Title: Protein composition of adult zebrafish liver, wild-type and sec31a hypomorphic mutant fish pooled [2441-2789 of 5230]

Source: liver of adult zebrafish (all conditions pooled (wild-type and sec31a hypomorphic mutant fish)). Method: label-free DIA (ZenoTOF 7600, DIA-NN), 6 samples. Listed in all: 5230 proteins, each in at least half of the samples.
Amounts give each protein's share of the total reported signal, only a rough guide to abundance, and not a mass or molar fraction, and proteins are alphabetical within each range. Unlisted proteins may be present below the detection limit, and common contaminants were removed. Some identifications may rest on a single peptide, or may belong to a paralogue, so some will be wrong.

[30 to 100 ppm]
gene	protein_name
abcd1	ATP-binding cassette sub-family D member 1
abcf2a	ATP-binding cassette sub-family F member 2
acin1b	Apoptotic chromatin condensation inducer 1b
acp2	Lysosomal acid phosphatase
acss2	Acetyl-coenzyme A synthetase
adam10	
adi1	Acireductone dioxygenase
adob	2-aminoethanethiol (Cysteamine) dioxygenase B
adrm1b	Proteasomal ubiquitin receptor ADRM1
ahsa1b	Activator of 90 kDa heat shock protein ATPase homolog 1
ak1	Adenylate kinase isoenzyme 1
akap1b	A kinase (PRKA) anchor protein 1b
akap9	
akt1	non-specific serine/threonine protein kinase
akt2	non-specific serine/threonine protein kinase
anks1b	Ankyrin repeat and sterile alpha motif domain-containing protein 1B
ap3b1a	AP-3 complex subunit beta
ap4s1	AP complex subunit sigma
appl2	DCC-interacting protein 13-beta
aqr	RNA helicase aquarius
araf	non-specific serine/threonine protein kinase
arfgap1	ADP-ribosylation factor GTPase-activating protein 1
arhgap1	Arhgap1 protein
arl6ip1	ADP-ribosylation factor-like 6 interacting protein
arpp19	
arsh	Arylsulfatase D isoform X1
atad1b	Outer mitochondrial transmembrane helix translocase
atg3	Ubiquitin-like-conjugating enzyme ATG3
atp2a3	Calcium-transporting ATPase
atp2b4	P-type Ca(2+) transporter
atp5f1e	ATP synthase F1 subunit epsilon
atp6v0d1	V-type proton ATPase subunit d 1
baiap2a	BAR/IMD domain-containing adapter protein 2
bbox1	gamma-butyrobetaine dioxygenase
bms1	BMS1 ribosome biogenesis factor
c3a.4	
cacybp	Calcyclin-binding protein
cbx1a	Chromobox homolog 1a (HP1 beta homolog Drosophila)
ccdc6a	Ccdc6a protein
cd2ap	CD2-associated protein
cd81a	Tetraspanin
cd9r	Tetraspanin
cdc42bpb	non-specific serine/threonine protein kinase
cdk5	Cell division protein kinase 5
cdkal1	Threonylcarbamoyladenosine tRNA methylthiotransferase
cela1.1	pancreatic elastase
cfb	C3/C5 convertase
cfi	
CH73-131E21.2	LUC7 domain-containing protein
chchd10	Coiled-coil-helix-coiled-coil-helix domain-containing 10
chchd3a	Coiled-coil-helix-coiled-coil-helix domain containing 3a isoform X2
chd1l	Chromodomain-helicase-DNA-binding protein 1-like
chia.1	chitinase
ciao2a	Cytosolic iron-sulfur assembly component 2A
ciao2b	Cytosolic iron-sulfur assembly component 2B
clpxb	ATP-dependent clpX-like chaperone, mitochondrial
cmc1	COX assembly mitochondrial protein
coa7	Cytochrome c oxidase assembly factor 7
cobl	Protein cordon-bleu
cops4	COP9 signalosome complex subunit 4
cops5	COP9 signalosome complex subunit 5
coq5	2-methoxy-6-polyprenyl-1,4-benzoquinol methylase, mitochondrial
cpt1ab	carnitine O-palmitoyltransferase
csdc2b	Cold shock domain containing C2, RNA binding b
csnk1a1	Casein kinase I isoform alpha
cstf3	Cleavage stimulation factor subunit 3
ctbp1	
cwf19l1	CWF19-like protein 1
cygb1	Cytoglobin-1
cyp2p8	Cytochrome P450 2P8
ddx24	ATP-dependent RNA helicase
ddx3xb	RNA helicase
ddx46	Probable ATP-dependent RNA helicase DDX46
ddx56	Probable ATP-dependent RNA helicase DDX56
deptor	DEP domain-containing MTOR-interacting protein
dgcr8	Microprocessor complex subunit DGCR8
dip2ba	Disco-interacting protein 2 homolog B-A
dis3	Exosome complex exonuclease RRP44
dmac2l	ATP synthase subunit s, mitochondrial
dnah9l	
dnase1l4.2	Deoxyribonuclease
dock11	Dedicator of cytokinesis protein 11
dpysl2b	Dihydropyrimidinase-related protein 2
dspb	Desmoplakin-B
edem3	alpha-1,2-Mannosidase
eef2k	Eukaryotic elongation factor 2 kinase
ehd3	EH domain-containing protein 3
eif2b4	Translation initiation factor eIF2B subunit delta
eif2s1a	Eukaryotic translation initiation factor 2 subunit 1
ela2l	pancreatic elastase II
elmod2	ELMO domain-containing protein 2 precursor
emc10	ER membrane protein complex subunit 10
emc3	ER membrane protein complex subunit 3
emc7	Endoplasmic reticulum membrane protein complex subunit 7
emc8	Cox4 neighbor
epn1a	Epsin-1
erap1a	Aminopeptidase
ergic1	Endoplasmic reticulum-Golgi intermediate compartment protein 1
esf1	ESF1 homolog
esyt1a	Extended synaptotagmin-1 isoform X1
exosc9	Exosome complex component RRP45
faah	Fatty-acid amide hydrolase 1
faah2a	Fatty-acid amide hydrolase 2-A
fam114a1	Protein NOXP20 isoform X1
fam20cl	Family with sequence similarity 20 member C,-like
fbxo4	F-box only protein 4 isoform X1
fggy	FGGY carbohydrate kinase domain-containing protein
flot2b	Flotillin
fmr1	KH domain containing RNA-binding protein FMR1
fndc3a	
fnta	Protein farnesyltransferase/geranylgeranyltransferase type-1 subunit alpha
fto	Alpha-ketoglutarate-dependent dioxygenase FTO
fuca1.2	Alpha-L-fucosidase
galc	Galactocerebrosidase
galnt2	Polypeptide N-acetylgalactosaminyltransferase
gatb	Glutamyl-tRNA(Gln) amidotransferase subunit B, mitochondrial
gbp2	Guanylate-binding protein 2
gcc1	GRIP and coiled-coil domain-containing protein 1
gcs1	
gna11	
gna13a	Gna13a protein
gne	Bifunctional UDP-N-acetylglucosamine 2-epimerase/N-acetylmannosamine kinase
golga5	Golgin subfamily A member 5
golph3b	Golgi phosphoprotein 3
gorasp1a	Golgi reassembly-stacking protein 1a isoform X1
gtf2f2a	General transcription factor IIF subunit 2
hdhd3	Haloacid dehalogenase-like hydrolase domain-containing protein 3
heatr1	HEAT repeat-containing protein 1
hgh1	Protein HGH1 homolog
hibadha	3-hydroxyisobutyrate dehydrogenase
hint2	Hint2 protein
hmgn7	High mobility group nucleosomal-binding domain 7
hrasa	small monomeric GTPase
hsc70	Heat shock cognate 71 kDa protein
hsd17b3	17-beta-hydroxysteroid dehydrogenase type 3
htt	Huntingtin
iba57	Iron-sulfur cluster assembly factor IBA57, mitochondrial
ide	Insulin-degrading enzyme
ik	IK cytokine
ilf3a	Interleukin enhancer-binding factor 3a isoform X2
impa1	Inositol-1-monophosphatase
ints7	Integrator complex subunit 7
irf2bp2b	Interferon regulatory factor 2-binding protein 2-B
irf6	Interferon regulatory factor 6
irgf1	Immunity-related GTPase family, f1
isoc1	Isochorismatase domain-containing protein 1
itgb1a	Integrin beta
itih2	Inter-alpha-trypsin inhibitor heavy chain 2
jmjd6	Bifunctional arginine demethylase and lysyl-hydroxylase JMJD6
kdsr	3-dehydrosphinganine reductase
kif5ba	Kinesin-like protein
kyat1	Kynurenine aminotransferase 1
lamp2	Lysosomal-associated membrane protein 2
larp4b	La-related protein 4B isoform X2
lig3	DNA ligase
lmf1	
LOC100006764	Uncharacterized protein isoform X1
LOC100006950	Tripartite motif-containing protein 16-like
LOC101882355	Transmembrane protein 43-like
LOC101883471	Specifically androgen-regulated gene protein
LOC101884616	
LOC110437705	
LOC110438424	
LOC556989	Myosin-IIIb isoform X2
lonp2	Lon protease homolog 2, peroxisomal
lov	
lsm8	U6 snRNA-associated Sm-like protein LSm8
lyrm4	
lyrm9	LYR motif-containing protein 9
man2b1	Alpha-mannosidase
memo1	Protein MEMO1
mgst3a	Glutathione S-transferase 3, mitochondrial
mipepa	Mitochondrial intermediate peptidase
mov10b.2	Putative helicase mov-10-B.2
mphosph10	U3 small nucleolar ribonucleoprotein protein MPP10
mphosph6	M-phase phosphoprotein 6
mrpl15	Large ribosomal subunit protein uL15m
mrpl19	Large ribosomal subunit protein bL19m
mrpl20	Large ribosomal subunit protein bL20m
mrpl24	Large ribosomal subunit protein uL24m
mrpl38	
mrpl46	Large ribosomal subunit protein mL46
mrpl47	Large ribosomal subunit protein uL29m
mrpl9	Large ribosomal subunit protein bL9m
mrps16	Small ribosomal subunit protein bS16m
mrps18b	Small ribosomal subunit protein mS40
mrps26	Small ribosomal subunit protein mS26
mrps28	Zgc:152965
mrps34	28S ribosomal protein S34, mitochondrial
mybbp1a	Myb-binding protein 1A-like protein
mylk5	Myosin light chain kinase, smooth muscle isoform X3
myo18ab	
myo6a	
narfl	Cytosolic Fe-S cluster assembly factor narfl
naxd	ATP-dependent (S)-NAD(P)H-hydrate dehydratase
ngdn	Neuroguidin
nherf1b	Na(+)/H(+) exchange regulatory cofactor NHE-RF
nmi	
nob1	RNA-binding protein NOB1
nras	GTPase NRas
nudt19	Acyl-coenzyme A diphosphatase NUDT19
nudt9	ADP-ribose pyrophosphatase, mitochondrial
nup133	Nuclear pore complex protein Nup133
nup35	Nucleoporin NUP35
nup62l	Nuclear pore glycoprotein p62
ogdhb	2-oxoglutarate dehydrogenase complex component E1
ogt.1	UDP-N-acetylglucosamine--peptide N-acetylglucosaminyltransferase 110 kDa subunit
optn	Optineurin
otub1b	Ubiquitin thioesterase
oxa1l	Mitochondrial inner membrane protein OXA1L
P4hb	
pacsin2	Protein kinase C and casein kinase substrate in neurons 2
pak1ip1	p21-activated protein kinase-interacting protein 1-like
palm3	Paralemmin-3
papola	polynucleotide adenylyltransferase
papss2b	3'-phosphoadenosine 5'-phosphosulfate synthase 2
parp12a	Poly (ADP-ribose) polymerase family, member 12a
pawr	PRKC apoptosis WT1 regulator protein
paxip1	PAX-interacting protein 1
pcmt	Protein-L-isoaspartate(D-aspartate) O-methyltransferase
pcnp	PEST proteolytic signal-containing nuclear protein
pdk4	Protein-serine/threonine kinase
pdxkb	Pyridoxal kinase
pes	Pescadillo
phka1a	Phosphorylase b kinase regulatory subunit
pin4	Peptidyl-prolyl cis-trans isomerase NIMA-interacting 4
pllp	Plasmolipin
pmpcb	Mitochondrial-processing peptidase subunit beta
pnkp	Bifunctional polynucleotide phosphatase/kinase
poglut1	Protein O-glucosyltransferase 1
polr2b	DNA-directed RNA polymerase subunit beta
ppat	Amidophosphoribosyltransferase
ppie	Peptidyl-prolyl cis-trans isomerase E
ppp4cb	Serine/threonine-protein phosphatase 4 catalytic subunit B
prpsap2	Phosphoribosyl pyrophosphate synthase-associated protein 2
prss59	Serine protease 16
psmc1a	26S proteasome regulatory subunit 4
ptcd3	Small ribosomal subunit protein mS39
ptpn11b	Tyrosine-protein phosphatase non-receptor type
pts	6-pyruvoyl tetrahydrobiopterin synthase
purb	Transcriptional regulator protein Pur-beta
pvalb4	Parvalbumin
pwp2h	PWP2 periodic tryptophan protein homolog (Yeast)
pyroxd2	Pyridine nucleotide-disulfide oxidoreductase domain-containing protein 2
rbbp4	Histone-binding protein RBBP4
reep5	Receptor expression-enhancing protein 5
rhebl1	GTP-binding protein Rheb
rhot2	Mitochondrial Rho GTPase 2
rnpep	Aminopeptidase B
rprd1b	Regulation of nuclear pre-mRNA domain-containing protein 1B isoform X4
rps6ka3a	Ribosomal protein S6 kinase
rps6kb1a	Ribosomal protein S6 kinase
rpz4	Rapunzel 4
rras	RAS-related
rsl24d1	Probable ribosome biogenesis protein RLP24
rtn4ip1	NAD(P)H oxidoreductase RTN4IP1, mitochondrial
rwdd	RWD domain-containing 4
sart3	Spliceosome associated factor 3, U4/U6 recycling protein
sc:d217	
sdhc	Succinate dehydrogenase cytochrome b560 subunit, mitochondrial
sel1l	Protein sel-1 homolog 1
selenoo1	Protein adenylyltransferase SelO-1, mitochondrial
sephs1	Selenide, water dikinase 1
septin15	Septin
septin6	Septin
septin7a	Septin
serpind1	Serpin peptidase inhibitor, clade D (heparin cofactor), member 1
shfl	Shiftless antiviral inhibitor of ribosomal frameshifting protein homolog
si:ch1073-55a19.2	
si:ch211-133n4.9	Endonuclease domain-containing 1 protein
si:ch211-214j24.14	Si:ch211-214j24.14
si:ch211-285c6.4	Uncharacterized protein si:ch211-285c6.4
si:ch211-66k16.27	Apoptosis-associated speck-like protein containing a CARD isoform X1
si:ch73-55i23.1	Si:ch73-55i23.1
si:dkey-262k9.2	Si:dkey-262k9.2
si:dkey-28b4.8	Calcium-transporting ATPase
si:dkey-29p10.4	Si:dkey-29p10.4
sirt5	NAD-dependent protein deacylase sirtuin-5, mitochondrial
skic8	Superkiller complex protein 8
slc16a2	Monocarboxylate transporter 8
slc38a4	Sodium-coupled neutral amino acid transporter 4
slc4a2b	Anion exchange protein
slx9	Family with sequence similarity 207 member A
smarcc1a	SWI/SNF complex subunit SMARCC1 isoform X2
snap29	Synaptosomal-associated protein 29
snapin	SNARE-associated protein Snapin
snx4	Snx4 protein
sptlc1	Serine palmitoyltransferase 1
srpk1b	non-specific serine/threonine protein kinase
srsf2a	Serine/arginine-rich splicing factor 2
stat3	Signal transducer and activator of transcription
stau1	Double-stranded RNA-binding protein Staufen homolog 1
stau2	Double-stranded RNA-binding protein Staufen homolog 2
stim1b	Stromal interaction molecule 1 isoform X1
stk3	Serine/threonine-protein kinase 3
strip1	Striatin-interacting protein 1 homolog
stxbp2	Syntaxin-binding protein 2
supt6h	Transcription elongation factor SPT6
tap1	Antigen peptide transporter 1
tatdn1	Deoxyribonuclease TATDN1
tcerg1a	Transcription elongation regulator 1
tfr1b	Transferrin receptor protein 1
TGM2	
thoc1	THO complex subunit 1
timm29	Mitochondrial import inner membrane translocase subunit Tim29
tjp2b	Tight junction protein 2b (Zona occludens 2)
tjp3	Tight junction protein 3
tm9sf1	Transmembrane 9 superfamily member
tmbim6	Bax inhibitor 1
tmed7	Transmembrane emp24 domain-containing protein 7
tmx2b	Thioredoxin-related transmembrane protein 2-B
trip12	E3 ubiquitin-protein ligase TRIP12
trmt5	tRNA (guanine(37)-N(1))-methyltransferase
tsg101b	Tumor susceptibility 101b
tsnax	Translin-associated protein X
tssc4	U5 small nuclear ribonucleoprotein TSSC4
txn2	Thioredoxin, mitochondrial
tyw5	tRNA wybutosine-synthesizing protein 5
ube2a	E2 ubiquitin-conjugating enzyme
ube2g2	Ubiquitin-conjugating enzyme E2 G2
Ugp2	
ugt1b1	UDP-glucuronosyltransferase
unm_hu7910	Aspartyl/asparaginyl beta-hydroxylase isoform X3
upp2	Uridine phosphorylase
utp3	Something about silencing protein 10
vps26a	Vacuolar protein sorting-associated protein 26A
vps26b	Vacuolar protein sorting-associated protein 26B
vps28	Vacuolar protein sorting-associated protein 28 homolog
vrk1	Serine/threonine-protein kinase VRK1
vtg3	Vitellogenin 3, phosvitinless
waslb	WASP like actin nucleation promoting factor b isoform X1
wdr12	Ribosome biogenesis protein wdr12
wdr36	WD repeat domain 36
wdr44	WD repeat-containing protein 44
wu:fb23g05	Ferritin
wu:fc93h12	Wu:fc93h12
xpo5	
xrcc6	DNA helicase
xrn1	5'-3' exoribonuclease 1
yipf3	Protein YIPF3
zbtb8os	Protein archease
zc3h7ba	Zinc finger CCCH-type containing 7Ba
zfpl1	Zinc finger protein-like 1
zgc:101699	Uncharacterized protein LOC492789
zgc:154046	Carnitine O-acetyltransferase
zgc:174895	adenine phosphoribosyltransferase
zgc:56556	UPF0489 protein C5orf22 homolog
zmym4.2	Uncharacterized protein isoform X2
znf207b	BUB3-interacting and GLEBS motif-containing protein ZNF207b isoform X1